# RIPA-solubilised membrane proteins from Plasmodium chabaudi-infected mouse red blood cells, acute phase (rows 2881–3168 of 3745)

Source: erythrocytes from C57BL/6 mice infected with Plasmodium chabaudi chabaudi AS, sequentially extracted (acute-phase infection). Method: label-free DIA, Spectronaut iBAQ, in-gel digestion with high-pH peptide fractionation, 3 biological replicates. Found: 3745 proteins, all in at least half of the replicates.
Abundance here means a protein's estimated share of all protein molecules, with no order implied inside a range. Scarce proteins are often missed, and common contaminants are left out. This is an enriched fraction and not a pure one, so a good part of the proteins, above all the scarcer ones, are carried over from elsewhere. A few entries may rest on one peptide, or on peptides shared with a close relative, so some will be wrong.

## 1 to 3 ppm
gene	name	matched_species	usual_location
Acbd3	Golgi resident protein GCP60	Mus musculus	Golgi and mitochondrion
Actr1a/Actr1b	Alpha-centractin	Mus musculus	cytoplasm and cytoskeleton
Adam9	Disintegrin and metalloproteinase domain-containing protein 9	Mus musculus	cell membrane
Agfg2	Arf-GAP domain and FG repeat-containing protein 2	Mus musculus	
Alg14	UDP-N-acetylglucosamine transferase subunit ALG14	Mus musculus	endoplasmic reticulum
Ambp	Protein AMBP	Mus musculus	secreted and endoplasmic reticulum
Apoa4	Apolipoprotein A-IV	Mus musculus	secreted
Arfgap1	ADP-ribosylation factor GTPase-activating protein 1	Mus musculus	cytoplasm and Golgi
Atg2a	Autophagy-related protein 2 homolog A	Mus musculus	preautophagosomal structure membrane and lipid droplet
B4galt7	Beta-1,4-galactosyltransferase 7	Mus musculus	Golgi
Bckdhb	2-oxoisovalerate dehydrogenase subunit beta, mitochondrial	Mus musculus	mitochondrion
Bltp1	Bridge-like lipid transfer protein family member 1	Mus musculus	cell membrane and endoplasmic reticulum
Bola1	BolA-like protein 1	Mus musculus	mitochondrion
Cad	Multifunctional protein CAD	Mus musculus	cytoplasm and nucleus
Ccdc6	Coiled-coil domain-containing protein 6	Mus musculus	cytoplasm and cytoskeleton
Cd177	CD177 antigen	Mus musculus	cell membrane
Cd59b	CD59B glycoprotein	Mus musculus	cell membrane and secreted
Cdr2	Cerebellar degeneration-related protein 2	Mus musculus	
Ces1c	Carboxylesterase 1C	Mus musculus	endoplasmic reticulum
Ckap4	Cytoskeleton-associated protein 4	Mus musculus	endoplasmic reticulum and cell membrane
Ckap5	Cytoskeleton-associated protein 5	Mus musculus	cytoplasm and cytoskeleton
CRK2	Cyclin-dependent kinase 2 homolog	Plasmodium chabaudi	cytoplasm
Crkl	Crk-like protein	Mus musculus	
Csk	Tyrosine-protein kinase CSK	Mus musculus	cytoplasm and cell membrane
Csnk2a2	Casein kinase II subunit alpha'	Mus musculus	nucleus and cytoplasm
Cul3	Cullin-3	Mus musculus	nucleus and Golgi
Cul5	Cullin-5	Mus musculus	nucleus
Dcaf8	DDB1- and CUL4-associated factor 8	Mus musculus	nucleus and cytoplasm
Dctn2	Dynactin subunit 2	Mus musculus	cytoplasm and cytoskeleton
Ddx6	Probable ATP-dependent RNA helicase DDX6	Mus musculus	cytoplasm and p-body
Dgke	Diacylglycerol kinase epsilon	Mus musculus	membrane and cytoplasm
Dhx30	ATP-dependent RNA helicase DHX30	Mus musculus	cytoplasm and mitochondrion
Dhx9	ATP-dependent RNA helicase A	Mus musculus	nucleus and nucleoplasm
Dnaja4	DnaJ homolog subfamily A member 4	Mus musculus	membrane
Dnajc16	DnaJ homolog subfamily C member 16	Mus musculus	endoplasmic reticulum
Dok1	Docking protein 1	Mus musculus	cytoplasm and nucleus
Dsp	Desmoplakin	Mus musculus	cell junction and desmosome
Dtna	Dystrobrevin alpha	Mus musculus	cytoplasm and synapse
Ears2	Nondiscriminating glutamyl-tRNA synthetase EARS2, mitochondrial	Mus musculus	mitochondrion
Echdc1	Ethylmalonyl-CoA decarboxylase	Mus musculus	cytoplasm and cytosol
Edem3	ER degradation-enhancing alpha-mannosidase-like protein 3	Mus musculus	endoplasmic reticulum
Eef1e1	Eukaryotic translation elongation factor 1 epsilon-1	Mus musculus	cytoplasm and nucleus
Eif3d	Eukaryotic translation initiation factor 3 subunit D	Mus musculus	cytoplasm
Eif3h	Eukaryotic translation initiation factor 3 subunit H	Mus musculus	cytoplasm
Eif4g2	Eukaryotic translation initiation factor 4 gamma 2	Mus musculus	
Epdr1	Mammalian ependymin-related protein 1	Mus musculus	lysosome and secreted
Ephx1	Epoxide hydrolase 1	Mus musculus	microsome membrane and endoplasmic reticulum
Fat4	Protocadherin Fat 4	Mus musculus	membrane
Flii	Protein flightless-1 homolog	Mus musculus	nucleus and cytoplasm
Fut11	GDP-fucose protein O-fucosyltransferase 4	Mus musculus	endoplasmic reticulum
Ggt5	Glutathione hydrolase 5 proenzyme	Mus musculus	membrane
Ghdc	GH3 domain-containing protein	Mus musculus	endoplasmic reticulum and nucleus
Gna12	Guanine nucleotide-binding protein subunit alpha-12	Mus musculus	cell membrane and lateral cell membrane
Gpsm2	G-protein-signaling modulator 2	Mus musculus	cytoplasm and cell cortex
Gtpbp8	GTP-binding protein 8	Mus musculus	
Gucy1b1	Guanylate cyclase soluble subunit beta-1	Mus musculus	cytoplasm
Gvin1	Interferon-induced very large GTPase 1	Mus musculus	cytoplasm and cytosol
H2-Q10	H-2 class I histocompatibility antigen, Q10 alpha chain	Mus musculus	membrane
H6pd	GDH/6PGL endoplasmic bifunctional protein	Mus musculus	endoplasmic reticulum
Hdhd2	Haloacid dehalogenase-like hydrolase domain-containing protein 2	Mus musculus	
Hectd3	E3 ubiquitin-protein ligase HECTD3	Mus musculus	cytoplasm and perinuclear region
Hnrnpa3	Heterogeneous nuclear ribonucleoprotein A3	Mus musculus	nucleus
Hnrnpc	Heterogeneous nuclear ribonucleoproteins C1/C2	Mus musculus	nucleus
Hnrnpd	Heterogeneous nuclear ribonucleoprotein D0	Mus musculus	nucleus and cytoplasm
Homer3	Homer protein homolog 3	Mus musculus	cytoplasm and postsynaptic density
Hps1	BLOC-3 complex member HPS1	Mus musculus	
Hpse	Heparanase	Mus musculus	lysosome and secreted
Hpx	Hemopexin	Mus musculus	secreted
Iah1	Isoamyl acetate-hydrolyzing esterase 1 homolog	Mus musculus	
Ifi35	Interferon-induced 35 kDa protein homolog	Mus musculus	cytoplasm and nucleus
Igf1r	Insulin-like growth factor 1 receptor	Mus musculus	cell membrane
Ip6k1	Inositol hexakisphosphate kinase 1	Mus musculus	cytoplasm and nucleus
Itpr2	Inositol 1,4,5-trisphosphate-gated calcium channel ITPR2	Mus musculus	endoplasmic reticulum and cytoplasmic vesicle
Ldhb	L-lactate dehydrogenase B chain	Mus musculus	cytoplasm and mitochondrion
Lipt1	Lipoyl amidotransferase LIPT1, mitochondrial	Mus musculus	mitochondrion
Lmf1	Lipase maturation factor 1	Mus musculus	endoplasmic reticulum
Lonp2	Lon protease homolog 2, peroxisomal	Mus musculus	peroxisome
Lrrc47	Leucine-rich repeat-containing protein 47	Mus musculus	
Lsm14a	Protein LSM14 homolog A	Mus musculus	cytoplasm and p-body
Lypla1	Acyl-protein thioesterase 1	Mus musculus	cytoplasm and cell membrane
Man1a2	Mannosyl-oligosaccharide 1,2-alpha-mannosidase IB	Mus musculus	Golgi
Mcl1	Induced myeloid leukemia cell differentiation protein Mcl-1 homolog	Mus musculus	membrane and cytoplasm
Metap2	Methionine aminopeptidase 2	Mus musculus	cytoplasm
Mief1	Mitochondrial dynamics protein MID51	Mus musculus	mitochondrion
Mindy2	Ubiquitin carboxyl-terminal hydrolase MINDY-2	Mus musculus	
Mms19	MMS19 nucleotide excision repair protein homolog	Mus musculus	nucleus and cytoplasm
Mpv17	Mitochondrial inner membrane protein Mpv17	Mus musculus	mitochondrion
Mrpl32	Large ribosomal subunit protein bL32m	Mus musculus	mitochondrion
Mthfd2l	Bifunctional methylenetetrahydrofolate dehydrogenase/cyclohydrolase 2, mitochondrial	Mus musculus	mitochondrion
Mtnd5	NADH-ubiquinone oxidoreductase chain 5	Mus musculus	mitochondrion
Mul1	Mitochondrial ubiquitin ligase activator of NFKB 1	Mus musculus	mitochondrion and peroxisome
Mylk	Myosin light chain kinase, smooth muscle	Mus musculus	cytoplasm and cell projection
Nudt7	Peroxisomal coenzyme A diphosphatase NUDT7	Mus musculus	peroxisome
Oas1c	Inactive 2'-5' oligoadenylate synthetase 1C	Mus musculus	
Oma1	Metalloendopeptidase OMA1, mitochondrial	Mus musculus	mitochondrion
Os9	Protein OS-9	Mus musculus	endoplasmic reticulum
Ostm1	Osteopetrosis-associated transmembrane protein 1	Mus musculus	lysosome
PCHAS_0102600	RNA-binding protein, putative	Plasmodium chabaudi	
PCHAS_0109300	RNA-binding protein 25, putative	Plasmodium chabaudi	
PCHAS_0200031	PIR protein	Plasmodium chabaudi	
PCHAS_0203700	conserved protein, unknown function	Plasmodium chabaudi	
PCHAS_0208900	conserved Plasmodium protein, unknown function	Plasmodium chabaudi	
PCHAS_0211300	conserved Plasmodium protein, unknown function	Plasmodium chabaudi	
PCHAS_0307100	serine repeat antigen 3, putative	Plasmodium chabaudi	
PCHAS_0308400	patatin-like phospholipase 1, putative	Plasmodium chabaudi	
PCHAS_0315400	sugar transporter, putative	Plasmodium chabaudi	
PCHAS_0405400	conserved Plasmodium protein, unknown function	Plasmodium chabaudi	
PCHAS_0407200	DNA polymerase delta small subunit, putative	Plasmodium chabaudi	
PCHAS_0408000	splicing factor 3B subunit 1, putative	Plasmodium chabaudi	
PCHAS_0411700	ubiquitin-protein ligase, putative	Plasmodium chabaudi	
PCHAS_0417700	ubiquitin specific protease, putative	Plasmodium chabaudi	
PCHAS_0418800	nucleoporin NUP138, putative	Plasmodium chabaudi	
PCHAS_0504300	RNA-binding protein 34, putative	Plasmodium chabaudi	
PCHAS_0505000	N-acetyltransferase, GNAT family, putative	Plasmodium chabaudi	
PCHAS_0512500	rRNA-processing protein EBP2, putative	Plasmodium chabaudi	
PCHAS_0517500	pre-mRNA-splicing factor CEF1, putative	Plasmodium chabaudi	
PCHAS_0519600	conserved Plasmodium protein, unknown function	Plasmodium chabaudi	
PCHAS_0603400	nuclear export mediator factor NEMF, putative	Plasmodium chabaudi	
PCHAS_0609100	zinc finger protein, putative	Plasmodium chabaudi	
PCHAS_0609900	conserved protein, unknown function	Plasmodium chabaudi	
PCHAS_0615200	conserved Plasmodium protein, unknown function	Plasmodium chabaudi	
PCHAS_0616800	queuine tRNA-ribosyltransferase, putative	Plasmodium chabaudi	
PCHAS_0623100	RNA-binding protein, putative	Plasmodium chabaudi	
PCHAS_0624500	conserved protein, unknown function	Plasmodium chabaudi	
PCHAS_0704300	ribosome assembly protein 4, putative	Plasmodium chabaudi	
PCHAS_0707900	conserved Plasmodium protein, unknown function	Plasmodium chabaudi	
PCHAS_0719400	protein transport protein YIF1, putative	Plasmodium chabaudi	
PCHAS_0724400	conserved Plasmodium protein, unknown function	Plasmodium chabaudi	
PCHAS_0724500	ATP synthase-associated protein, putative	Plasmodium chabaudi	
PCHAS_0801500	erythrocyte membrane-associated antigen, putative	Plasmodium chabaudi	
PCHAS_0807700	26S proteasome non-ATPase regulatory subunit 9, putative	Plasmodium chabaudi	
PCHAS_0810500	conserved Plasmodium protein, unknown function	Plasmodium chabaudi	
PCHAS_0810900	exoribonuclease, putative	Plasmodium chabaudi	
PCHAS_0811100	conserved protein, unknown function	Plasmodium chabaudi	
PCHAS_0825900	splicing factor 3A subunit 3, putative	Plasmodium chabaudi	
PCHAS_0828700	RNA-binding protein, putative	Plasmodium chabaudi	
PCHAS_0834100	CSTF domain-containing protein, putative	Plasmodium chabaudi	
PCHAS_0837300	fam-a protein	Plasmodium chabaudi	
PCHAS_0907200	vacuolar protein sorting-associated protein 35, putative	Plasmodium chabaudi	
PCHAS_0910500	conserved Plasmodium protein, unknown function	Plasmodium chabaudi	
PCHAS_0916500	tRNA nucleotidyltransferase, putative	Plasmodium chabaudi	
PCHAS_0919400	RING zinc finger protein, putative	Plasmodium chabaudi	
PCHAS_0920200	BEACH domain-containing protein, putative	Plasmodium chabaudi	
PCHAS_0921500	mitochondrial import inner membrane translocase subunit TIM44, putative	Plasmodium chabaudi	
PCHAS_0922600	steryl ester hydrolase, putative	Plasmodium chabaudi	
PCHAS_1001600	regulator of chromosome condensation, putative	Plasmodium chabaudi	
PCHAS_1004000	pre-mRNA-processing-splicing factor 8, putative	Plasmodium chabaudi	
PCHAS_1021700	ERAD-associated E3 ubiquitin-protein ligase HRD1, putative	Plasmodium chabaudi	
PCHAS_1024100	YTH domain-containing protein 1, putative	Plasmodium chabaudi	
PCHAS_1024400	conserved Plasmodium protein, unknown function	Plasmodium chabaudi	
PCHAS_1025800	conserved protein, unknown function	Plasmodium chabaudi	
PCHAS_1036800	transcription elongation factor SPT6, putative	Plasmodium chabaudi	
PCHAS_1037200	ribosome biogenesis protein BOP1, putative	Plasmodium chabaudi	
PCHAS_1118200	acyl-CoA synthetase, putative	Plasmodium chabaudi	
PCHAS_1125400	ankyrin-repeat protein, putative	Plasmodium chabaudi	
PCHAS_1131400	serine/threonine protein phosphatase 5, putative	Plasmodium chabaudi	
PCHAS_1131900	conserved Plasmodium protein, unknown function	Plasmodium chabaudi	
PCHAS_1133900	Sas10 domain-containing protein, putative	Plasmodium chabaudi	
PCHAS_1134000	conserved Plasmodium protein, unknown function	Plasmodium chabaudi	
PCHAS_1142500	U1 small nuclear ribonucleoprotein 70 kDa homolog, putative	Plasmodium chabaudi	
PCHAS_1144300	conserved protein, unknown function	Plasmodium chabaudi	
PCHAS_1144400	glycosylphosphatidylinositol anchor attachment 1 protein, putative	Plasmodium chabaudi	
PCHAS_1146100	lysophospholipase, putative	Plasmodium chabaudi	
PCHAS_1202800	MKT1 domain-containing protein, putative	Plasmodium chabaudi	
PCHAS_1208400	zinc finger protein, putative	Plasmodium chabaudi	
PCHAS_1213700	transcriptional coactivator ADA2, putative	Plasmodium chabaudi	
PCHAS_1214400	methionine aminopeptidase 1b, putative	Plasmodium chabaudi	
PCHAS_1216900	diacylglycerol O-acyltransferase, putative	Plasmodium chabaudi	
PCHAS_1222100	protein transport protein USE1, putative	Plasmodium chabaudi	
PCHAS_1223600	conserved Plasmodium protein, unknown function	Plasmodium chabaudi	
PCHAS_1224800	DnaJ protein, putative	Plasmodium chabaudi	
PCHAS_1225600	serine/threonine protein kinase, FIKK family	Plasmodium chabaudi	
PCHAS_1227800	peptidyl-prolyl cis-trans isomerase, putative	Plasmodium chabaudi	
PCHAS_1236600	conserved protein, unknown function	Plasmodium chabaudi	
PCHAS_1236900	ATP-dependent RNA helicase DDX1, putative	Plasmodium chabaudi	
PCHAS_1242400	ubiquitin carboxyl-terminal hydrolase 14, putative	Plasmodium chabaudi	
PCHAS_1303200	fam-a protein	Plasmodium chabaudi	
PCHAS_1305800	DNA primase small subunit, putative	Plasmodium chabaudi	
PCHAS_1315500	ubiquitin-protein ligase, putative	Plasmodium chabaudi	
PCHAS_1320800	glucose-6-phosphate dehydrogenase-6-phosphogluconolactonase, putative	Plasmodium chabaudi	
PCHAS_1340100	conserved protein, unknown function	Plasmodium chabaudi	
PCHAS_1341700	splicing factor 1, putative	Plasmodium chabaudi	
PCHAS_1346100	RNA-binding protein, putative	Plasmodium chabaudi	
PCHAS_1361900	zinc finger protein, putative	Plasmodium chabaudi	
PCHAS_1362200	conserved Plasmodium protein, unknown function	Plasmodium chabaudi	
PCHAS_1368700	conserved Plasmodium protein, unknown function	Plasmodium chabaudi	
PCHAS_1401800	fam-a protein	Plasmodium chabaudi	
PCHAS_1404600	CorA-like Mg2+ transporter protein, putative	Plasmodium chabaudi	
PCHAS_1407200	RED-like protein, putative	Plasmodium chabaudi	
PCHAS_1414200	ankyrin-repeat protein, putative	Plasmodium chabaudi	
PCHAS_1414900	lipoate-protein ligase 1, putative	Plasmodium chabaudi	
PCHAS_1425700	translation initiation factor SUI1, putative	Plasmodium chabaudi	
PCHAS_1426400	protein KIC7, putative	Plasmodium chabaudi	
PCHAS_1429100	ABC1 family, putative	Plasmodium chabaudi	
PCHAS_1430700	bromodomain protein 2, putative	Plasmodium chabaudi	
PCHAS_1431800	GPI ethanolamine phosphate transferase 3, putative	Plasmodium chabaudi	
PCHAS_1434100	conserved Plasmodium protein, unknown function	Plasmodium chabaudi	
PCHAS_1434500	DNA-binding chaperone, putative	Plasmodium chabaudi	
PCHAS_1440700	citrate/oxoglutarate carrier protein, putative	Plasmodium chabaudi	
PCHAS_1442100	DNA-binding protein, putative	Plasmodium chabaudi	
PCHAS_1442600	VAC14 domain-containing protein, putative	Plasmodium chabaudi	
PCHAS_1450000	elongation factor G, putative	Plasmodium chabaudi	
PCHAS_1451400	conserved Plasmodium protein, unknown function	Plasmodium chabaudi	
PCHAS_1456700	3-hydroxyisobutyryl-CoA hydrolase, putative	Plasmodium chabaudi	
PCHAS_1459800	RNA polymerase II transcription factor B subunit 2, putative	Plasmodium chabaudi	
PCHAS_1461200	epsin-like protein, putative	Plasmodium chabaudi	
PCHAS_1465400	CSC1-like protein, putative	Plasmodium chabaudi	
PCHAS_1465800	translation initiation factor eIF-2B subunit beta, putative	Plasmodium chabaudi	
PCHAS_1467800	fam-a protein	Plasmodium chabaudi	
Pdia5	Protein disulfide-isomerase A5	Mus musculus	endoplasmic reticulum
Pdlim7	PDZ and LIM domain protein 7	Mus musculus	cytoplasm and cytoskeleton
Pex6	Peroxisomal ATPase PEX6	Mus musculus	cytoplasm and cytosol
Phactr4	Phosphatase and actin regulator 4	Mus musculus	cytoplasm and cell projection
Pik3c2a	Phosphatidylinositol 4-phosphate 3-kinase C2 domain-containing subunit alpha	Mus musculus	cell membrane and cytoplasmic vesicle
Plp1	Myelin proteolipid protein	Mus musculus	cell membrane and myelin membrane
Polg2	DNA polymerase subunit gamma-2	Mus musculus	mitochondrion
Ppa1	Inorganic pyrophosphatase	Mus musculus	cytoplasm
Ppp2r1b	Serine/threonine-protein phosphatase 2A 65 kDa regulatory subunit A beta isoform	Mus musculus	
Ppp6c	Serine/threonine-protein phosphatase 6 catalytic subunit	Mus musculus	mitochondrion and cytoplasm
Prmt5	Protein arginine N-methyltransferase 5	Mus musculus	cytoplasm and nucleus
Psmd1	26S proteasome non-ATPase regulatory subunit 1	Mus musculus	
Psmd4	26S proteasome non-ATPase regulatory subunit 4	Mus musculus	
Ptbp1	Polypyrimidine tract-binding protein 1	Mus musculus	nucleus
Ptcd2	Pentatricopeptide repeat-containing protein 2, mitochondrial	Mus musculus	mitochondrion
Rbm3	RNA-binding protein 3	Mus musculus	nucleus and cytoplasm
Rnf13	E3 ubiquitin-protein ligase RNF13	Mus musculus	endoplasmic reticulum and late endosome membrane
Rpl22l1	Ribosomal protein eL22-like 1	Mus musculus	
Sec23a	Protein transport protein Sec23A	Mus musculus	cytoplasmic vesicle and copii-coated vesicle membrane
Sec61a2	Protein transport protein Sec61 subunit alpha isoform 2	Mus musculus	endoplasmic reticulum
Septin8	Septin-8	Mus musculus	cytoplasm and cytoskeleton
Serpinb2	Plasminogen activator inhibitor 2, macrophage	Mus musculus	cytoplasm and secreted
Sh3bgrl	Adapter Sh3bgrl	Mus musculus	cytoplasm and cytosol
Sh3bgrl2	SH3 domain-binding glutamic acid-rich-like protein 2	Mus musculus	nucleus
Shank3	SH3 and multiple ankyrin repeat domains protein 3	Mus musculus	cytoplasm and synapse
Shc1	SHC-transforming protein 1	Mus musculus	cytoplasm and cell junction
Sirt2	NAD-dependent protein deacetylase sirtuin-2	Mus musculus	nucleus and cytoplasm
Sirt5	NAD-dependent protein deacylase sirtuin-5, mitochondrial	Mus musculus	mitochondrion and cytoplasm
Sla	Src-like-adapter	Mus musculus	cytoplasm and endosome
Slc20a2	Sodium-dependent phosphate transporter 2	Mus musculus	cell membrane and apical cell membrane
Slc26a2	Sulfate transporter	Mus musculus	cell membrane and apical cell membrane
Slc35b3	Adenosine 3'-phospho 5'-phosphosulfate transporter 2	Mus musculus	Golgi
Slc38a9	Neutral amino acid transporter 9	Mus musculus	lysosome and late endosome membrane
Slc9a8	Sodium/hydrogen exchanger 8	Mus musculus	Golgi and endosome
Smap2	Stromal membrane-associated protein 2	Mus musculus	cytoplasm
Smc2	Structural maintenance of chromosomes protein 2	Mus musculus	nucleus and cytoplasm
Sorcs2	VPS10 domain-containing receptor SorCS2	Mus musculus	cell membrane and cell projection
Sphk2	Sphingosine kinase 2	Mus musculus	lysosome and cytoplasm
Spry1	Protein sprouty homolog 1	Mus musculus	cytoplasm and membrane
Stat1	Signal transducer and activator of transcription 1	Mus musculus	cytoplasm and nucleus
Stk11ip	Serine/threonine-protein kinase 11-interacting protein	Mus musculus	cytoplasm
Syne1	Nesprin-1	Mus musculus	nucleus and cytoplasm
Tmem120a	Transmembrane protein 120A	Mus musculus	cell membrane and nucleus
Tmem214	Transmembrane protein 214	Mus musculus	endoplasmic reticulum
Tmem87a	Transmembrane protein 87A	Mus musculus	cell membrane and Golgi
Tmub1	Transmembrane and ubiquitin-like domain-containing protein 1	Mus musculus	membrane and postsynaptic cell membrane
Tom1l2	TOM1-like protein 2	Mus musculus	
Tram2	Translocating chain-associated membrane protein 2	Mus musculus	membrane
Trex1	Three-prime repair exonuclease 1	Mus musculus	nucleus and cytoplasm
Ttyh3	Protein tweety homolog 3	Mus musculus	cell membrane
Tubgcp2	Gamma-tubulin complex component 2	Mus musculus	cytoplasm and cytoskeleton
Twf1	Twinfilin-1	Mus musculus	cytoplasm and cytoskeleton
Txnrd1	Thioredoxin reductase 1, cytoplasmic	Mus musculus	cytoplasm
Tyw5	tRNA wybutosine-synthesizing protein 5	Mus musculus	
Uqcc4	Ubiquinol-cytochrome c reductase complex assembly factor 4	Mus musculus	mitochondrion
Uso1	General vesicular transport factor p115	Mus musculus	cytoplasm and cytosol
Usp46	Ubiquitin carboxyl-terminal hydrolase 46	Mus musculus	cytoplasm
Vezt	Vezatin	Mus musculus	cell membrane and cell projection
Vps13c	Intermembrane lipid transfer protein VPS13C	Mus musculus	mitochondrion and lipid droplet
Vps26a	Vacuolar protein sorting-associated protein 26A	Mus musculus	cytoplasm and endosome membrane
Vwa5a	von Willebrand factor A domain-containing protein 5A	Mus musculus	
Wdr91	WD repeat-containing protein 91	Mus musculus	early endosome membrane and late endosome membrane
Xpr1	Solute carrier family 53 member 1	Mus musculus	cell membrane
Yod1	Ubiquitin thioesterase OTU1	Mus musculus	cytoplasm

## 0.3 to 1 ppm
gene_name	protein	organism
Diablo	Diablo IAP-binding mitochondrial protein	Mus musculus
Dnajc1	DnaJ homolog subfamily C member 1	Mus musculus
Hacl1	2-hydroxyacyl-CoA lyase 1	Mus musculus
Mark3	MAP/microtubule affinity-regulating kinase 3	Mus musculus
Ndrg1	Protein NDRG1	Mus musculus
PCHAS_0606000	zinc finger protein, putative	Plasmodium chabaudi
PCHAS_0606400	conserved protein, unknown function	Plasmodium chabaudi
PCHAS_0707500	methyltransferase, putative	Plasmodium chabaudi
PCHAS_0807300	DNA-directed RNA polymerase II subunit RPB1, putative	Plasmodium chabaudi
PCHAS_0933900	ubiquitin conjugation factor E4 B, putative	Plasmodium chabaudi
PCHAS_1033400	cytidine diphosphate-diacylglycerol synthase, putative	Plasmodium chabaudi
PCHAS_1128100	cullin-like protein, putative	Plasmodium chabaudi
PCHAS_1456000	AP2 domain transcription factor, putative	Plasmodium chabaudi
Pzp	Pregnancy zone protein	Mus musculus
Trim56	E3 ubiquitin-protein ligase TRIM56	Mus musculus